# V5IJN1 Putative hydrolytic enzyme of the alpha/beta hydrolase fold in Ixodes ricinus

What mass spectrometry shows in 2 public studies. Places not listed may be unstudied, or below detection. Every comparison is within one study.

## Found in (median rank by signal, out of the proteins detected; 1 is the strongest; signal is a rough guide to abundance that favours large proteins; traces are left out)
- midgut | #220 of 930 (2 studies, 72 to 370)

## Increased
- 3 days of feeding vs unfed — midgut of adult female Ixodes ricinus ticks — 5.7× (n=3)
- 5 days of feeding vs unfed — midgut of adult female Ixodes ricinus ticks — 5.7× (n=3)
- blood feeding vs serum feeding — midgut of Ixodes ricinus nymphs — 8.2× (n=3)